ASNS Asparagine synthetase [glutamine-hydrolyzing] in Canis lupus

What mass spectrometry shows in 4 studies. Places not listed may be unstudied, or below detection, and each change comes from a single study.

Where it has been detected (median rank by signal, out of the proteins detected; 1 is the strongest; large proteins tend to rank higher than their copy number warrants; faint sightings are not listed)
- MDCK cells (Canis lupus familiaris with Influenza A virus) | #69 of 1300 (1 study)
- SI-6 cells (Canis lupus familiaris with Influenza A virus) | #81 of 1300 (1 study)
- endothelial colony-forming cells | #1200 of 7200 (1 study)

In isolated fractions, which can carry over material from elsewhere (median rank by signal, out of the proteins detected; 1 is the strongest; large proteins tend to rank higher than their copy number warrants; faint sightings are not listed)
- dog uterine stromal cells, extracellular vesicles | #160 of 2200 (1 study)
- adipose-derived mesenchymal stem cells, culture medium | #220 of 770 (1 study)